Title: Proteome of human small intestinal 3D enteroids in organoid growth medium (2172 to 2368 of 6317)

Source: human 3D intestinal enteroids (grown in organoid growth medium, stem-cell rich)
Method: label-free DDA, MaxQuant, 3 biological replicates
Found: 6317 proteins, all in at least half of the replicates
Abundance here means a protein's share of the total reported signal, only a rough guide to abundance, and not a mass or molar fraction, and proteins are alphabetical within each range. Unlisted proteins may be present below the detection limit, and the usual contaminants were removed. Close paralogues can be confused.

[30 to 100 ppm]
A0A1W2PRB8 (Cofactor required for Sp1 transcriptional activation subunit 6)
AAAS (Aladin) [Q9NRG9]
ABR (Active breakpoint cluster region-related protein) [Q12979]
ACADSB (Short/branched chain specific acyl-CoA dehydrogenase, mitochondrial) [P45954]
ACSF3 (Malonate--CoA ligase ACSF3, mitochondrial) [Q4G176]
AGFG1 (Arf-GAP domain and FG repeat-containing protein 1) [P52594]
AGPAT2 (1-acyl-sn-glycerol-3-phosphate acyltransferase beta) [O15120]
AMPD2 (AMP deaminase 2) [Q01433]
ANKRD22 (Ankyrin repeat domain-containing protein 22) [Q5VYY1]
APLP2 (Amyloid beta precursor like protein 2) [Q06481]
APPL2 (DCC-interacting protein 13-beta) [Q8NEU8]
ARL3 (ADP-ribosylation factor-like protein 3) [P36405]
ARMC10 (Armadillo repeat-containing protein 10) [Q8N2F6]
ATG7 (Ubiquitin-like modifier-activating enzyme ATG7) [O95352]
BAIAP2 (BAR/IMD domain-containing adapter protein 2) [Q9UQB8]
BCAM (Basal cell adhesion molecule) [P50895]
BPHL (Serine hydrolase BPHL) [Q86WA6]
CAMK2G (Calcium/calmodulin-dependent protein kinase type II subunit gamma) [Q13555]
CC2D1A (Coiled-coil and C2 domain-containing protein 1A) [Q6P1N0]
CEACAM5 (Cell adhesion molecule CEACAM5) [P06731]
CENPV (Centromere protein V) [Q7Z7K6]
CIB1 (Calcium and integrin-binding protein 1) [Q99828]
CLIP2 (CAP-Gly domain-containing linker protein 2) [Q9UDT6]
CLMN (Calmin) [Q96JQ2]
CLPTM1 (Putative lipid scramblase CLPTM1) [O96005]
COG3 (Conserved oligomeric Golgi complex subunit 3) [Q96JB2]
COG4 (Conserved oligomeric Golgi complex subunit 4) [Q9H9E3]
COG5 (Conserved oligomeric Golgi complex subunit 5) [Q9UP83]
COG6 (Conserved oligomeric Golgi complex subunit 6) [Q9Y2V7]
COG7 (Conserved oligomeric Golgi complex subunit 7) [P83436]
COX20 (Cytochrome c oxidase assembly protein COX20, mitochondrial) [Q5RI15]
COX6A1 (Cytochrome c oxidase subunit 6A1, mitochondrial) [P12074]
CSK (Tyrosine-protein kinase CSK) [P41240]
CUL5 (Cullin-5) [Q93034]
CYP2C18 (Cytochrome P450 2C18) [P33260]
CYP4F11 (Cytochrome P450 4F11) [Q9HBI6]
D2HGDH (D-2-hydroxyglutarate dehydrogenase, mitochondrial) [Q8N465]
DAG1 (Dystroglycan 1) [Q14118]
DCTD (Deoxycytidylate deaminase) [P32321]
DERA (Deoxyribose-phosphate aldolase) [Q9Y315]
DMD (Dystrophin) [P11532]
DNAJC11 (DnaJ homolog subfamily C member 11) [Q9NVH1]
DOCK6 (Dedicator of cytokinesis protein 6) [Q96HP0]
DOCK9 (Dedicator of cytokinesis protein 9) [Q9BZ29]
DPM3 (Dolichol-phosphate mannosyltransferase subunit 3) [Q9P2X0]
DST (Dystonin) [Q03001]
ECHDC3 (Enoyl-CoA hydratase domain-containing protein 3, mitochondrial) [Q96DC8]
EEFSEC (Selenocysteine-specific elongation factor) [P57772]
EFNB1 (Ephrin-B1) [P98172]
EIF2B2 (Translation initiation factor eIF2B subunit beta) [P49770]
EMD (Emerin) [P50402]
EPS8 (Epidermal growth factor receptor kinase substrate 8) [Q12929]
EXOC1 (Exocyst complex component 1) [Q9NV70]
EXOC2 (Exocyst complex component 2) [Q96KP1]
EXOC7 (Exocyst complex component 7) [Q9UPT5]
FAF1 (FAS-associated factor 1) [Q9UNN5]
FAM91A1 (Protein FAM91A1) [Q658Y4]
FNBP1L (Formin-binding protein 1-like) [Q5T0N5]
FUT3 (3-galactosyl-N-acetylglucosaminide 4-alpha-L-fucosyltransferase FUT3) [P21217]
GCDH (Glutaryl-CoA dehydrogenase, mitochondrial) [Q92947]
GMPR (GMP reductase 1) [P36959]
GNL1 (Guanine nucleotide-binding protein-like 1) [P36915]
GOLPH3 (Golgi phosphoprotein 3) [Q9H4A6]
GPD1L (Glycerol-3-phosphate dehydrogenase 1-like protein) [Q8N335]
GRWD1 (Glutamate-rich WD repeat-containing protein 1) [Q9BQ67]
GTF3C1 (General transcription factor 3C polypeptide 1) [Q12789]
H3BN98 (40S ribosomal protein S15a)
H6PD (GDH/6PGL endoplasmic bifunctional protein) [O95479]
HCCS (Holocytochrome c-type synthase) [P53701]
HMGB3 (High mobility group protein B3) [O15347]
HSBP1 (Heat shock factor-binding protein 1) [O75506]
HSD17B8 ((3R)-3-hydroxyacyl-CoA dehydrogenase) [Q92506]
IBA57 (Iron-sulfur cluster assembly factor IBA57, mitochondrial) [Q5T440]
IFITM3 (Interferon-induced transmembrane protein 3) [Q01628]
ILK (Scaffold protein ILK) [Q13418]
ITGAV (Integrin alpha-V) [P06756]
ITGB2 (Integrin beta-2) [P05107]
ITPRID2 (Protein ITPRID2) [P28290]
KLK6 (Kallikrein-6) [Q92876]
LARP4B (La-related protein 4B) [Q92615]
LNPK (Endoplasmic reticulum junction formation protein lunapark) [Q9C0E8]
LSM3 (U6 snRNA-associated Sm-like protein LSm3) [P62310]
LSM4 (U6 snRNA-associated Sm-like protein LSm4) [Q9Y4Z0]
LYAR (Cell growth-regulating nucleolar protein) [Q9NX58]
MACROH2A2 (Core histone macro-H2A.2) [Q9P0M6]
MAN2B1 (Lysosomal alpha-mannosidase) [O00754]
MAOA (Amine oxidase [flavin-containing] A) [P21397]
MAPK14 (Mitogen-activated protein kinase 14) [Q16539]
MAPRE2 (Microtubule-associated protein RP/EB family member 2) [Q15555]
MBNL2 (Muscleblind-like protein 2) [Q5VZF2]
MCAT (Malonyl-CoA-acyl carrier protein transacylase, mitochondrial) [Q8IVS2]
MEAK7 (MTOR-associated protein MEAK7) [Q6P9B6]
MECR (Enoyl-[acyl-carrier-protein] reductase, mitochondrial) [Q9BV79]
MED12 (Mediator of RNA polymerase II transcription subunit 12) [Q93074]
MEMO1 (Protein MEMO1) [Q9Y316]
MFF (Mitochondrial fission factor) [Q9GZY8]
MGLL (Monoglyceride lipase) [Q99685]
MIPEP (Mitochondrial intermediate peptidase) [Q99797]
MPC2 (Mitochondrial pyruvate carrier 2) [O95563]
MRPL14 (Large ribosomal subunit protein uL14m) [Q6P1L8]
MRPL46 (Large ribosomal subunit protein mL46) [Q9H2W6]
MRPL49 (Large ribosomal subunit protein mL49) [Q13405]
MRPS14 (Small ribosomal subunit protein uS14m) [O60783]
MRPS28 (Small ribosomal subunit protein bS1m) [Q9Y2Q9]
MRPS35 (Small ribosomal subunit protein mS35) [P82673]
MRPS7 (Small ribosomal subunit protein uS7m) [Q9Y2R9]
MRRF (Ribosome-recycling factor, mitochondrial) [Q96E11]
MYO9B (Unconventional myosin-IXb) [Q13459]
NARS2 (Asparaginyl-tRNA synthetase) [Q96I59]
NBAS (NBAS subunit of NRZ tethering complex) [A2RRP1]
NCSTN (Nicastrin) [Q92542]
NDUFA3 (NADH dehydrogenase [ubiquinone] 1 alpha subcomplex subunit 3) [O95167]
NELFB (Negative elongation factor B) [Q8WX92]
NIF3L1 (NIF3-like protein 1) [Q9GZT8]
NOL6 (Nucleolar protein 6) [Q9H6R4]
NQO2 (Ribosyldihydronicotinamide dehydrogenase [quinone]) [P16083]
NUP54 (Nucleoporin p54) [Q7Z3B4]
OAS3 (2'-5'-oligoadenylate synthase 3) [Q9Y6K5]
P3H1 (Prolyl 3-hydroxylase 1) [Q32P28]
PAK1 (Serine/threonine-protein kinase PAK 1) [Q13153]
PARVA (Alpha-parvin) [Q9NVD7]
PCNP (PEST proteolytic signal-containing nuclear protein) [Q8WW12]
PEA15 (Astrocytic phosphoprotein PEA-15) [Q15121]
PEX11B (Peroxisomal membrane protein 11B) [O96011]
PFDN4 (Prefoldin subunit 4) [Q9NQP4]
POLDIP2 (Polymerase delta-interacting protein 2) [Q9Y2S7]
POLR2H (DNA-directed RNA polymerases I, II, and III subunit RPABC3) [P52434]
PPP4C (Serine/threonine-protein phosphatase 4 catalytic subunit) [P60510]
PPP4R3A (Serine/threonine-protein phosphatase 4 regulatory subunit 3A) [Q6IN85]
PRKCB (Protein kinase C beta type) [P05771]
PRKCD (Protein kinase C delta type) [Q05655]
PRPF4 (U4/U6 small nuclear ribonucleoprotein Prp4) [O43172]
PSMF1 (Proteasome inhibitor PI31 subunit) [Q92530]
RAB35 (Ras-related protein Rab-35) [Q15286]
RAB5A (Ras-related protein Rab-5A) [P20339]
RAD21 (Double-strand-break repair protein rad21 homolog) [O60216]
RBM15 (RNA-binding protein 15) [Q96T37]
RELA (Transcription factor p65) [Q04206]
RFC3 (Replication factor C subunit 3) [P40938]
RFC4 (Replication factor C subunit 4) [P35249]
RMDN3 (Regulator of microtubule dynamics protein 3) [Q96TC7]
RPA3 (Replication protein A 14 kDa subunit) [P35244]
RRS1 (Ribosome biogenesis regulatory protein homolog) [Q15050]
SARS2 (Serine--tRNA ligase, mitochondrial) [Q9NP81]
SCO1 (Protein SCO1 homolog, mitochondrial) [O75880]
SCRN1 (Secernin-1) [Q12765]
SCYL1 (N-terminal kinase-like protein) [Q96KG9]
SEC24B (Protein transport protein Sec24B) [O95487]
SEC62 (Translocation protein SEC62) [Q99442]
SGTA (Small glutamine-rich tetratricopeptide repeat-containing protein alpha) [O43765]
SH3GLB1 (Endophilin-B1) [Q9Y371]
SLC27A2 (Long-chain fatty acid transport protein 2) [O14975]
SLC35B2 (Adenosine 3'-phospho 5'-phosphosulfate transporter 1) [Q8TB61]
SLC44A1 (Choline transporter-like protein 1) [Q8WWI5]
SMAD3 (Mothers against decapentaplegic homolog 3) [P84022]
SMARCE1 (SWI/SNF-related matrix-associated actin-dependent regulator of chromatin subfamily E member 1) [Q969G3]
SPCS3 (Signal peptidase complex subunit 3) [P61009]
SRPK1 (SRSF protein kinase 1) [Q96SB4]
STMN1 (Stathmin) [P16949]
STX12 (Syntaxin-12) [Q86Y82]
STX3 (Syntaxin-3) [Q13277]
STX4 (Syntaxin-4) [Q12846]
SUN1 (SUN domain-containing protein 1) [O94901]
SYMPK (Symplekin) [Q92797]
TAF15 (TATA-binding protein-associated factor 2N) [Q92804]
TAX1BP3 (Tax1-binding protein 3) [O14907]
TBC1D9B (TBC1 domain family member 9B) [Q66K14]
TBCE (Tubulin-specific chaperone E) [Q15813]
TEX10 (Testis-expressed protein 10) [Q9NXF1]
THOC2 (THO complex subunit 2) [Q8NI27]
THYN1 (Thymocyte nuclear protein 1) [Q9P016]
TIMM13 (Mitochondrial import inner membrane translocase subunit Tim13) [Q9Y5L4]
TMCO1 (Calcium load-activated calcium channel) [Q9UM00]
TMEM87A (Transmembrane protein 87A) [Q8NBN3]
TMT1A (Thiol S-methyltransferase TMT1A) [Q9H8H3]
TMX3 (Protein disulfide-isomerase TMX3) [Q96JJ7]
TOM1L2 (TOM1-like protein 2) [Q6ZVM7]
TOMM20 (Mitochondrial import receptor subunit TOM20 homolog) [Q15388]
TOMM7 (Mitochondrial import receptor subunit TOM7 homolog) [Q9P0U1]
TP53I11 (Tumor protein p53-inducible protein 11) [O14683]
TPPP3 (Tubulin polymerization-promoting protein family member 3) [Q9BW30]
TRIP12 (E3 ubiquitin-protein ligase TRIP12) [Q14669]
TSTD1 (Thiosulfate:glutathione sulfurtransferase) [Q8NFU3]
TUBB3 (Tubulin beta-3 chain) [Q13509]
TUBB6 (Tubulin beta-6 chain) [Q9BUF5]
UBE2M (NEDD8-conjugating enzyme Ubc12) [P61081]
UBE2Z (Ubiquitin-conjugating enzyme E2 Z) [Q9H832]
UBE3A (Ubiquitin-protein ligase E3A) [Q05086]
UBR5 (E3 ubiquitin-protein ligase UBR5) [O95071]
USP15 (Ubiquitin carboxyl-terminal hydrolase 15) [Q9Y4E8]
USP24 (Ubiquitin carboxyl-terminal hydrolase 24) [Q9UPU5]
VAV2 (Guanine nucleotide exchange factor VAV2) [P52735]
WBP11 (WW domain-binding protein 11) [Q9Y2W2]
WDR12 (Ribosome biogenesis protein WDR12) [Q9GZL7]
WDR43 (WD repeat-containing protein 43) [Q15061]
YBX3 (Y-box-binding protein 3) [P16989]
YTHDF2 (YTH domain-containing family protein 2) [Q9Y5A9]